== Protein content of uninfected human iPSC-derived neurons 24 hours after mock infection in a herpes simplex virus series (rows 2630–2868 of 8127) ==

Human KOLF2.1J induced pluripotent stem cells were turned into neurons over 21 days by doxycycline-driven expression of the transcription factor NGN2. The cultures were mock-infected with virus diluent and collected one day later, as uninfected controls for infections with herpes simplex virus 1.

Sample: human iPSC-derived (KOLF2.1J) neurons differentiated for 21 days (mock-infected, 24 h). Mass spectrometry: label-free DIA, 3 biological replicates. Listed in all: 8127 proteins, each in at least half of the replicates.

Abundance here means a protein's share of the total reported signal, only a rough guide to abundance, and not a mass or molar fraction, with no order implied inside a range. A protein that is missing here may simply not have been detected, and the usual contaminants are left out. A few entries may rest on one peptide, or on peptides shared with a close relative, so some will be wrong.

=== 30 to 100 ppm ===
{"Gene name": "ABHD11", "Accession": "Q8NFV4", "Protein": "sn-1-specific diacylglycerol lipase ABHD11"}
{"Gene name": "ACOT8", "Accession": "O14734", "Protein": "Acyl-coenzyme A thioesterase 8"}
{"Gene name": "AGO4/AGO2/AGO1/…", "Accession": "Q9HCK5", "Protein": "Protein argonaute-4"}
{"Gene name": "AMER2", "Accession": "Q8N7J2", "Protein": "APC membrane recruitment protein 2"}
{"Gene name": "ANKRD13A", "Accession": "Q8IZ07", "Protein": "Ankyrin repeat domain-containing protein 13A"}
{"Gene name": "ARFGAP1", "Accession": "Q8N6T3", "Protein": "ADP-ribosylation factor GTPase-activating protein 1"}
{"Gene name": "ARIH2", "Accession": "O95376", "Protein": "E3 ubiquitin-protein ligase ARIH2"}
{"Gene name": "ASPSCR1", "Accession": "Q9BZE9", "Protein": "Tether containing UBX domain for GLUT4"}
{"Gene name": "ATPAF1", "Accession": "Q5TC12", "Protein": "ATP synthase mitochondrial F1 complex assembly factor 1"}
{"Gene name": "ATPAF2", "Accession": "Q8N5M1", "Protein": "ATP synthase mitochondrial F1 complex assembly factor 2"}
{"Gene name": "AVL9", "Accession": "Q8NBF6", "Protein": "Late secretory pathway protein AVL9 homolog"}
{"Gene name": "BABAM2", "Accession": "Q9NXR7", "Protein": "BRISC and BRCA1-A complex member 2"}
{"Gene name": "BCAR1", "Accession": "P56945", "Protein": "Breast cancer anti-estrogen resistance protein 1"}
{"Gene name": "BLVRB", "Accession": "P30043", "Protein": "Flavin reductase (NADPH)"}
{"Gene name": "C2CD4C", "Accession": "Q8TF44", "Protein": "C2 calcium-dependent domain-containing protein 4C"}
{"Gene name": "CAPNS2/CAPNS1", "Accession": "Q96L46", "Protein": "Calpain small subunit 2"}
{"Gene name": "CC2D1A", "Accession": "Q6P1N0", "Protein": "Coiled-coil and C2 domain-containing protein 1A"}
{"Gene name": "CCDC22", "Accession": "O60826", "Protein": "Coiled-coil domain-containing protein 22"}
{"Gene name": "CCDC47", "Accession": "Q96A33", "Protein": "PAT complex subunit CCDC47"}
{"Gene name": "CCNY", "Accession": "Q8ND76", "Protein": "Cyclin-Y"}
{"Gene name": "CD81", "Accession": "P60033", "Protein": "CD81 antigen"}
{"Gene name": "CELF4", "Accession": "Q9BZC1", "Protein": "CUGBP Elav-like family member 4"}
{"Gene name": "CHMP1B", "Accession": "Q7LBR1", "Protein": "Charged multivesicular body protein 1b"}
{"Gene name": "CHMP6", "Accession": "Q96FZ7", "Protein": "Charged multivesicular body protein 6"}
{"Gene name": "CLPTM1L", "Accession": "Q96KA5", "Protein": "Lipid scramblase CLPTM1L"}
{"Gene name": "CNN2", "Accession": "Q99439", "Protein": "Calponin-2"}
{"Gene name": "CNTNAP2", "Accession": "Q9UHC6", "Protein": "Contactin-associated protein-like 2"}
{"Gene name": "COLGALT1", "Accession": "Q8NBJ5", "Protein": "Procollagen galactosyltransferase 1"}
{"Gene name": "COPS8", "Accession": "Q99627", "Protein": "COP9 signalosome complex subunit 8"}
{"Gene name": "COX5A", "Accession": "P20674", "Protein": "Cytochrome c oxidase subunit 5A, mitochondrial"}
{"Gene name": "CPSF3", "Accession": "Q9UKF6", "Protein": "Cleavage and polyadenylation specificity factor subunit 3"}
{"Gene name": "CSTF3", "Accession": "Q12996", "Protein": "Cleavage stimulation factor subunit 3"}
{"Gene name": "CUL4A", "Accession": "Q13619", "Protein": "Cullin-4A"}
{"Gene name": "DOCK11", "Accession": "Q5JSL3", "Protein": "Dedicator of cytokinesis protein 11"}
{"Gene name": "DPCD", "Accession": "Q9BVM2", "Protein": "Protein DPCD"}
{"Gene name": "EIF1B/EIF1", "Accession": "O60739", "Protein": "Eukaryotic translation initiation factor 1b"}
{"Gene name": "ELP1", "Accession": "O95163", "Protein": "Elongator complex protein 1"}
{"Gene name": "EMC6", "Accession": "Q9BV81", "Protein": "ER membrane protein complex subunit 6"}
{"Gene name": "EMD", "Accession": "P50402", "Protein": "Emerin"}
{"Gene name": "EPPK1", "Accession": "P58107", "Protein": "Epiplakin"}
{"Gene name": "ERG28", "Accession": "Q9UKR5", "Protein": "Ergosterol biosynthetic protein 28 homolog"}
{"Gene name": "ERMP1", "Accession": "Q7Z2K6", "Protein": "Endoplasmic reticulum metallopeptidase 1"}
{"Gene name": "FAAH", "Accession": "O00519", "Protein": "Fatty-acid amide hydrolase 1"}
{"Gene name": "FAHD2A/FAHD2B", "Accession": "Q96GK7", "Protein": "Oxaloacetate tautomerase FAHD2A, mitochondrial"}
{"Gene name": "FIP1L1", "Accession": "Q6UN15", "Protein": "Pre-mRNA 3'-end-processing factor FIP1"}
{"Gene name": "FRG1", "Accession": "Q14331", "Protein": "Protein FRG1"}
{"Gene name": "FYTTD1", "Accession": "Q96QD9", "Protein": "UAP56-interacting factor"}
{"Gene name": "GADD45GIP1", "Accession": "Q8TAE8", "Protein": "Large ribosomal subunit protein mL64"}
{"Gene name": "GCLC", "Accession": "P48506", "Protein": "Glutamate--cysteine ligase catalytic subunit"}
{"Gene name": "GNL3", "Accession": "Q9BVP2", "Protein": "Guanine nucleotide-binding protein-like 3"}
{"Gene name": "GOLPH3", "Accession": "Q9H4A6", "Protein": "Golgi phosphoprotein 3"}
{"Gene name": "GPC1", "Accession": "P35052", "Protein": "Glypican-1"}
{"Gene name": "HABP4", "Accession": "Q5JVS0", "Protein": "Intracellular hyaluronan-binding protein 4"}
{"Gene name": "HEATR1", "Accession": "Q9H583", "Protein": "HEAT repeat-containing protein 1"}
{"Gene name": "HEXA", "Accession": "P06865", "Protein": "Beta-hexosaminidase subunit alpha"}
{"Gene name": "IAH1", "Accession": "Q2TAA2", "Protein": "Isoamyl acetate-hydrolyzing esterase 1 homolog"}
{"Gene name": "IDE", "Accession": "P14735", "Protein": "Insulin-degrading enzyme"}
{"Gene name": "ITGA7", "Accession": "Q13683", "Protein": "Integrin alpha-7"}
{"Gene name": "ITGA9", "Accession": "Q13797", "Protein": "Integrin alpha-9"}
{"Gene name": "ITM2B", "Accession": "Q9Y287", "Protein": "Integral membrane protein 2B"}
{"Gene name": "IWS1", "Accession": "Q96ST2", "Protein": "Protein IWS1 homolog"}
{"Gene name": "JMJD6", "Accession": "Q6NYC1", "Protein": "Bifunctional arginine demethylase and lysyl-hydroxylase JMJD6"}
{"Gene name": "KALRN", "Accession": "O60229", "Protein": "Kalirin"}
{"Gene name": "KHDRBS3", "Accession": "O75525", "Protein": "KH domain-containing, RNA-binding, signal transduction-associated protein 3"}
{"Gene name": "KIFBP", "Accession": "Q96EK5", "Protein": "KIF-binding protein"}
{"Gene name": "LAMTOR3", "Accession": "Q9UHA4", "Protein": "Ragulator complex protein LAMTOR3"}
{"Gene name": "LPCAT4", "Accession": "Q643R3", "Protein": "Lysophospholipid acyltransferase LPCAT4"}
{"Gene name": "LPGAT1", "Accession": "Q92604", "Protein": "Acyl-CoA:lysophosphatidylglycerol acyltransferase 1"}
{"Gene name": "LRRC8A", "Accession": "Q8IWT6", "Protein": "Volume-regulated anion channel subunit LRRC8A"}
{"Gene name": "LRRFIP2", "Accession": "Q9Y608", "Protein": "Leucine-rich repeat flightless-interacting protein 2"}
{"Gene name": "MAP4K5", "Accession": "Q9Y4K4", "Protein": "Mitogen-activated protein kinase kinase kinase kinase 5"}
{"Gene name": "MAPK15", "Accession": "Q8TD08", "Protein": "Mitogen-activated protein kinase 15"}
{"Gene name": "MBOAT7", "Accession": "Q96N66", "Protein": "Membrane-bound acylglycerophosphatidylinositol O-acyltransferase MBOAT7"}
{"Gene name": "MCU", "Accession": "Q8NE86", "Protein": "Calcium uniporter protein, mitochondrial"}
{"Gene name": "METTL14", "Accession": "Q9HCE5", "Protein": "N(6)-adenosine-methyltransferase non-catalytic subunit METTL14"}
{"Gene name": "MRPL21", "Accession": "Q7Z2W9", "Protein": "Large ribosomal subunit protein bL21m"}
{"Gene name": "MRPL55", "Accession": "Q7Z7F7", "Protein": "Large ribosomal subunit protein mL55"}
{"Gene name": "MRPL9", "Accession": "Q9BYD2", "Protein": "Large ribosomal subunit protein bL9m"}
{"Gene name": "MRPS15", "Accession": "P82914", "Protein": "Small ribosomal subunit protein uS15m"}
{"Gene name": "MRPS25", "Accession": "P82663", "Protein": "Small ribosomal subunit protein mS25"}
{"Gene name": "MRPS33", "Accession": "Q9Y291", "Protein": "Small ribosomal subunit protein mS33"}
{"Gene name": "MT-ND4", "Accession": "P03905", "Protein": "NADH-ubiquinone oxidoreductase chain 4"}
{"Gene name": "MT-ND5", "Accession": "P03915", "Protein": "NADH-ubiquinone oxidoreductase chain 5"}
{"Gene name": "MT-ND6", "Accession": "P03923", "Protein": "NADH-ubiquinone oxidoreductase chain 6"}
{"Gene name": "MTAP", "Accession": "Q13126", "Protein": "S-methyl-5'-thioadenosine phosphorylase"}
{"Gene name": "MTX1", "Accession": "Q13505", "Protein": "Metaxin-1"}
{"Gene name": "MYBBP1A", "Accession": "Q9BQG0", "Protein": "Myb-binding protein 1A"}
{"Gene name": "MYO6", "Accession": "Q9UM54", "Protein": "Unconventional myosin-VI"}
{"Gene name": "NDRG1", "Accession": "Q92597", "Protein": "Protein NDRG1"}
{"Gene name": "NEMF", "Accession": "O60524", "Protein": "Ribosome quality control complex subunit NEMF"}
{"Gene name": "NISCH", "Accession": "Q9Y2I1", "Protein": "Nischarin"}
{"Gene name": "NOL9", "Accession": "Q5SY16", "Protein": "Polynucleotide 5'-hydroxyl-kinase NOL9"}
{"Gene name": "NRM", "Accession": "Q8IXM6", "Protein": "Nurim"}
{"Gene name": "NT5C", "Accession": "Q8TCD5", "Protein": "5'(3')-deoxyribonucleotidase, cytosolic type"}
{"Gene name": "NTMT1", "Accession": "Q9BV86", "Protein": "N-terminal Xaa-Pro-Lys N-methyltransferase 1"}
{"Gene name": "NUDT4B/NUDT4", "Accession": "A0A024RBG1", "Protein": "Diphosphoinositol polyphosphate phosphohydrolase NUDT4B"}
{"Gene name": "NUP133", "Accession": "Q8WUM0", "Protein": "Nuclear pore complex protein Nup133"}
{"Gene name": "NUP85", "Accession": "Q9BW27", "Protein": "Nuclear pore complex protein Nup85"}
{"Gene name": "PDCD5", "Accession": "O14737", "Protein": "Programmed cell death protein 5"}
{"Gene name": "PEA15", "Accession": "Q15121", "Protein": "Astrocytic phosphoprotein PEA-15"}
{"Gene name": "PHF14", "Accession": "O94880", "Protein": "PHD finger protein 14"}
{"Gene name": "PI4KA", "Accession": "P42356", "Protein": "Phosphatidylinositol 4-kinase alpha"}
{"Gene name": "PICK1", "Accession": "Q9NRD5", "Protein": "PRKCA-binding protein"}
{"Gene name": "PIK3C2B", "Accession": "O00750", "Protein": "Phosphatidylinositol 4-phosphate 3-kinase C2 domain-containing subunit beta"}
{"Gene name": "PIP4P2", "Accession": "Q8N4L2", "Protein": "Type 2 phosphatidylinositol 4,5-bisphosphate 4-phosphatase"}
{"Gene name": "PLXNA3", "Accession": "P51805", "Protein": "Plexin-A3"}
{"Gene name": "PNPO", "Accession": "Q9NVS9", "Protein": "Pyridoxine-5'-phosphate oxidase"}
{"Gene name": "POGLUT1", "Accession": "Q8NBL1", "Protein": "Protein O-glucosyltransferase 1"}
{"Gene name": "POGZ", "Accession": "Q7Z3K3", "Protein": "Pogo transposable element with ZNF domain"}
{"Gene name": "POLR1C", "Accession": "O15160", "Protein": "DNA-directed RNA polymerases I and III subunit RPAC1"}
{"Gene name": "POMGNT2", "Accession": "Q8NAT1", "Protein": "Protein O-linked-mannose beta-1,4-N-acetylglucosaminyltransferase 2"}
{"Gene name": "PPFIA2", "Accession": "O75334", "Protein": "Liprin-alpha-2"}
{"Gene name": "PPM1F", "Accession": "P49593", "Protein": "Protein phosphatase 1F"}
{"Gene name": "PPM1L", "Accession": "Q5SGD2", "Protein": "Protein phosphatase 1L"}
{"Gene name": "PPT1", "Accession": "P50897", "Protein": "Palmitoyl-protein thioesterase 1"}
{"Gene name": "PRCP", "Accession": "P42785", "Protein": "Lysosomal Pro-X carboxypeptidase"}
{"Gene name": "PRKAA2", "Accession": "P54646", "Protein": "5'-AMP-activated protein kinase catalytic subunit alpha-2"}
{"Gene name": "PRPSAP1", "Accession": "Q14558", "Protein": "Phosphoribosyl pyrophosphate synthase-associated protein 1"}
{"Gene name": "PRXL2B", "Accession": "Q8TBF2", "Protein": "Prostamide/prostaglandin F synthase"}
{"Gene name": "R3HCC1", "Accession": "Q9Y3T6", "Protein": "R3H and coiled-coil domain-containing protein 1"}
{"Gene name": "RAB30", "Accession": "Q15771", "Protein": "Ras-related protein Rab-30"}
{"Gene name": "RANBP2/RGPD5/RGPD8", "Accession": "P49792", "Protein": "E3 SUMO-protein ligase RanBP2"}
{"Gene name": "RAP1GAP2", "Accession": "Q684P5", "Protein": "Rap1 GTPase-activating protein 2"}
{"Gene name": "RAP2B", "Accession": "P61225", "Protein": "Ras-related protein Rap-2b"}
{"Gene name": "RAPGEF6", "Accession": "Q8TEU7", "Protein": "Rap guanine nucleotide exchange factor 6"}
{"Gene name": "RBMXL1", "Accession": "Q96E39", "Protein": "RNA binding motif protein, X-linked-like-1"}
{"Gene name": "RETREG2", "Accession": "Q8NC44", "Protein": "Reticulophagy regulator 2"}
{"Gene name": "RMDN1", "Accession": "Q96DB5", "Protein": "Regulator of microtubule dynamics protein 1"}
{"Gene name": "RRAGC", "Accession": "Q9HB90", "Protein": "Ras-related GTP-binding protein C"}
{"Gene name": "RTL8B/RTL8A/RTL8C", "Accession": "Q17RB0", "Protein": "Retrotransposon Gag-like protein 8B"}
{"Gene name": "RUNDC3B", "Accession": "Q96NL0", "Protein": "RUN domain-containing protein 3B"}
{"Gene name": "SARS2", "Accession": "Q9NP81", "Protein": "Serine--tRNA ligase, mitochondrial"}
{"Gene name": "SCYL2", "Accession": "Q6P3W7", "Protein": "SCY1-like protein 2"}
{"Gene name": "SDF2", "Accession": "Q99470", "Protein": "Stromal cell-derived factor 2"}
{"Gene name": "SDR39U1", "Accession": "Q9NRG7", "Protein": "Epimerase family protein SDR39U1"}
{"Gene name": "SELENBP1", "Accession": "Q13228", "Protein": "Methanethiol oxidase"}
{"Gene name": "SELENOW", "Accession": "P63302", "Protein": "Selenoprotein W"}
{"Gene name": "SERPINB6/SERPINB8", "Accession": "P35237", "Protein": "Serpin B6"}
{"Gene name": "SKIC3", "Accession": "Q6PGP7", "Protein": "Superkiller complex protein 3"}
{"Gene name": "SLC12A5", "Accession": "Q9H2X9", "Protein": "Solute carrier family 12 member 5"}
{"Gene name": "SLC25A46", "Accession": "Q96AG3", "Protein": "Mitochondrial outer membrane protein SLC25A46"}
{"Gene name": "SLC8A1", "Accession": "P32418", "Protein": "Sodium/calcium exchanger 1"}
{"Gene name": "SMARCD1", "Accession": "Q96GM5", "Protein": "SWI/SNF-related matrix-associated actin-dependent regulator of chromatin subfamily D member 1"}
{"Gene name": "SMC1A", "Accession": "Q14683", "Protein": "Structural maintenance of chromosomes protein 1A"}
{"Gene name": "SMYD5", "Accession": "Q6GMV2", "Protein": "Protein-lysine N-trimethyltransferase SMYD5"}
{"Gene name": "SNRNP27", "Accession": "Q8WVK2", "Protein": "U4/U6.U5 small nuclear ribonucleoprotein 27 kDa protein"}
{"Gene name": "SORBS2", "Accession": "O94875", "Protein": "Sorbin and SH3 domain-containing protein 2"}
{"Gene name": "SPAG9", "Accession": "O60271", "Protein": "C-Jun-amino-terminal kinase-interacting protein 4"}
{"Gene name": "SPG7", "Accession": "Q9UQ90", "Protein": "Mitochondrial inner membrane m-AAA protease component paraplegin"}
{"Gene name": "SPIRE1", "Accession": "Q08AE8", "Protein": "Protein spire homolog 1"}
{"Gene name": "SQLE", "Accession": "Q14534", "Protein": "Squalene monooxygenase"}
{"Gene name": "SRGAP1/SRGAP2B", "Accession": "Q7Z6B7", "Protein": "SLIT-ROBO Rho GTPase-activating protein 1"}
{"Gene name": "SRSF12", "Accession": "Q8WXF0", "Protein": "Serine/arginine-rich splicing factor 12"}
{"Gene name": "SUMO1/SUMO1P1", "Accession": "P63165", "Protein": "Small ubiquitin-related modifier 1"}
{"Gene name": "SUOX", "Accession": "P51687", "Protein": "Sulfite oxidase, mitochondrial"}
{"Gene name": "SUPT5H", "Accession": "O00267", "Protein": "Transcription elongation factor SPT5"}
{"Gene name": "SVOP", "Accession": "Q8N4V2", "Protein": "Synaptic vesicle 2-related protein"}
{"Gene name": "SYN3", "Accession": "O14994", "Protein": "Synapsin-3"}
{"Gene name": "TBC1D17", "Accession": "Q9HA65", "Protein": "TBC1 domain family member 17"}
{"Gene name": "TBC1D9B", "Accession": "Q66K14", "Protein": "TBC1 domain family member 9B"}
{"Gene name": "TBCEL", "Accession": "Q5QJ74", "Protein": "Tubulin-specific chaperone cofactor E-like protein"}
{"Gene name": "TBCK", "Accession": "Q8TEA7", "Protein": "TBC domain-containing protein kinase-like protein"}
{"Gene name": "TBPL1", "Accession": "P62380", "Protein": "TATA box-binding protein-like 1"}
{"Gene name": "THUMPD3", "Accession": "Q9BV44", "Protein": "tRNA (guanine(6)-N(2))-methyltransferase THUMP3"}
{"Gene name": "TMEFF2", "Accession": "Q9UIK5", "Protein": "Tomoregulin-2"}
{"Gene name": "TMEM198", "Accession": "Q66K66", "Protein": "Transmembrane protein 198"}
{"Gene name": "TMEM256", "Accession": "Q8N2U0", "Protein": "Transmembrane protein 256"}
{"Gene name": "TNIK", "Accession": "Q9UKE5", "Protein": "TRAF2 and NCK-interacting protein kinase"}
{"Gene name": "TOMM40L", "Accession": "Q969M1", "Protein": "Mitochondrial import receptor subunit TOM40B"}
{"Gene name": "TPM1", "Accession": "P09493", "Protein": "Tropomyosin alpha-1 chain"}
{"Gene name": "TPR", "Accession": "P12270", "Protein": "Nucleoprotein TPR"}
{"Gene name": "TSC2", "Accession": "P49815", "Protein": "Tuberin"}
{"Gene name": "TTYH3", "Accession": "Q9C0H2", "Protein": "Protein tweety homolog 3"}
{"Gene name": "TXNDC12", "Accession": "O95881", "Protein": "Thioredoxin domain-containing protein 12"}
{"Gene name": "UBR1", "Accession": "Q8IWV7", "Protein": "E3 ubiquitin-protein ligase UBR1"}
{"Gene name": "UBTF", "Accession": "P17480", "Protein": "Nucleolar transcription factor 1"}
{"Gene name": "UBXN6", "Accession": "Q9BZV1", "Protein": "UBX domain-containing protein 6"}
{"Gene name": "ULK3", "Accession": "Q6PHR2", "Protein": "Serine/threonine-protein kinase ULK3"}
{"Gene name": "USP32", "Accession": "Q8NFA0", "Protein": "Ubiquitin carboxyl-terminal hydrolase 32"}
{"Gene name": "USP39", "Accession": "Q53GS9", "Protein": "Ubiquitin carboxyl-terminal hydrolase 39"}
{"Gene name": "VAV3", "Accession": "Q9UKW4", "Protein": "Guanine nucleotide exchange factor VAV3"}
{"Gene name": "VPS26C", "Accession": "O14972", "Protein": "Vacuolar protein sorting-associated protein 26C"}
{"Gene name": "VPS8", "Accession": "Q8N3P4", "Protein": "Vacuolar protein sorting-associated protein 8 homolog"}
{"Gene name": "WASF3", "Accession": "Q9UPY6", "Protein": "Actin-binding protein WASF3"}
{"Gene name": "WASL", "Accession": "O00401", "Protein": "Actin nucleation-promoting factor WASL"}
{"Gene name": "WDFY1", "Accession": "Q8IWB7", "Protein": "WD repeat and FYVE domain-containing protein 1"}
{"Gene name": "WDR20", "Accession": "Q8TBZ3", "Protein": "WD repeat-containing protein 20"}
{"Gene name": "WDR44", "Accession": "Q5JSH3", "Protein": "WD repeat-containing protein 44"}
{"Gene name": "ZC3H15", "Accession": "Q8WU90", "Protein": "Zinc finger CCCH domain-containing protein 15"}

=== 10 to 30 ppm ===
{"Gene name": "ADGRL2", "Accession": "O95490", "Name": "Adhesion G protein-coupled receptor L2"}
{"Gene name": "AP3S2", "Accession": "P59780", "Name": "AP-3 complex subunit sigma-2"}
{"Gene name": "ARL2BP", "Accession": "Q9Y2Y0", "Name": "ADP-ribosylation factor-like protein 2-binding protein"}
{"Gene name": "ARMC8", "Accession": "Q8IUR7", "Name": "Armadillo repeat-containing protein 8"}
{"Gene name": "ASPH", "Accession": "Q12797", "Name": "Aspartyl/asparaginyl beta-hydroxylase"}
{"Gene name": "ATXN3", "Accession": "P54252", "Name": "Ataxin-3"}
{"Gene name": "BDH1", "Accession": "Q02338", "Name": "D-beta-hydroxybutyrate dehydrogenase, mitochondrial"}
{"Gene name": "CCDC50", "Accession": "Q8IVM0", "Name": "Coiled-coil domain-containing protein 50"}
{"Gene name": "COMTD1", "Accession": "Q86VU5", "Name": "Catechol O-methyltransferase domain-containing protein 1"}
{"Gene name": "CYRIA", "Accession": "Q9H0Q0", "Name": "CYFIP-related Rac1 interactor A"}
{"Gene name": "DNMT3A", "Accession": "Q9Y6K1", "Name": "DNA (cytosine-5)-methyltransferase 3A"}
{"Gene name": "EMC2", "Accession": "Q15006", "Name": "ER membrane protein complex subunit 2"}
{"Gene name": "GABRA3", "Accession": "P34903", "Name": "Gamma-aminobutyric acid receptor subunit alpha-3"}
{"Gene name": "GOLGA2", "Accession": "Q08379", "Name": "Golgin subfamily A member 2"}
{"Gene name": "GTF3C1", "Accession": "Q12789", "Name": "General transcription factor 3C polypeptide 1"}
{"Gene name": "HIP1R", "Accession": "O75146", "Name": "Huntingtin-interacting protein 1-related protein"}
{"Gene name": "KATNB1", "Accession": "Q9BVA0", "Name": "Katanin p80 WD40 repeat-containing subunit B1"}
{"Gene name": "KDM3B", "Accession": "Q7LBC6", "Name": "Lysine-specific demethylase 3B"}
{"Gene name": "KIAA0513", "Accession": "O60268", "Name": "Uncharacterized protein KIAA0513"}
{"Gene name": "LEMD2", "Accession": "Q8NC56", "Name": "LEM domain-containing protein 2"}
{"Gene name": "MDN1", "Accession": "Q9NU22", "Name": "Midasin"}
{"Gene name": "MRPL2", "Accession": "Q5T653", "Name": "Large ribosomal subunit protein uL2m"}
{"Gene name": "MRPL28", "Accession": "Q13084", "Name": "Large ribosomal subunit protein bL28m"}
{"Gene name": "MRPS30", "Accession": "Q9NP92", "Name": "Large ribosomal subunit protein mL65"}
{"Gene name": "NAA35", "Accession": "Q5VZE5", "Name": "N-alpha-acetyltransferase 35, NatC auxiliary subunit"}
{"Gene name": "NLGN4X/NLGN4Y", "Accession": "Q8N0W4", "Name": "Neuroligin-4, X-linked"}
{"Gene name": "NT5DC3", "Accession": "Q86UY8", "Name": "5'-nucleotidase domain-containing protein 3"}
{"Gene name": "NUDT19", "Accession": "A8MXV4", "Name": "Acyl-coenzyme A diphosphatase NUDT19"}
{"Gene name": "PCDHGB6", "Accession": "Q9Y5F9", "Name": "Protocadherin gamma-B6"}
{"Gene name": "PDE10A", "Accession": "Q9Y233", "Name": "cAMP and cAMP-inhibited cGMP 3',5'-cyclic phosphodiesterase 10A"}
{"Gene name": "PDS5B", "Accession": "Q9NTI5", "Name": "Sister chromatid cohesion protein PDS5 homolog B"}
{"Gene name": "PELO", "Accession": "Q9BRX2", "Name": "Protein pelota homolog"}
{"Gene name": "PEX5L", "Accession": "Q8IYB4", "Name": "PEX5-related protein"}
{"Gene name": "PRNP", "Accession": "P04156", "Name": "Major prion protein"}
{"Gene name": "PSME4", "Accession": "Q14997", "Name": "Proteasome activator complex subunit 4"}
{"Gene name": "PUM3", "Accession": "Q15397", "Name": "Pumilio homolog 3"}
{"Gene name": "PWP2", "Accession": "Q15269", "Name": "Periodic tryptophan protein 2 homolog"}
{"Gene name": "PXN", "Accession": "P49023", "Name": "Paxillin"}
{"Gene name": "PYCR2", "Accession": "Q96C36", "Name": "Pyrroline-5-carboxylate reductase 2"}
{"Gene name": "STAU2", "Accession": "Q9NUL3", "Name": "Double-stranded RNA-binding protein Staufen homolog 2"}
{"Gene name": "TDRKH", "Accession": "Q9Y2W6", "Name": "Tudor and KH domain-containing protein"}
{"Gene name": "TGFBRAP1", "Accession": "Q8WUH2", "Name": "Transforming growth factor-beta receptor-associated protein 1"}
{"Gene name": "TMEM245", "Accession": "Q9H330", "Name": "Transmembrane protein 245"}
{"Gene name": "TMEM70", "Accession": "Q9BUB7", "Name": "Transmembrane protein 70, mitochondrial"}
{"Gene name": "TPMT", "Accession": "P51580", "Name": "Thiopurine S-methyltransferase"}
{"Gene name": "TRAPPC2B/TRAPPC2", "Accession": "P0DI82", "Name": "Trafficking protein particle complex subunit 2B"}
{"Gene name": "TRMT112", "Accession": "Q9UI30", "Name": "Multifunctional methyltransferase subunit TRM112-like protein"}
{"Gene name": "TUBGCP3", "Accession": "Q96CW5", "Name": "Gamma-tubulin complex component 3"}
{"Gene name": "UBP1", "Accession": "Q9NZI7", "Name": "Upstream-binding protein 1"}
{"Gene name": "WDR5", "Accession": "P61964", "Name": "WD repeat-containing protein 5"}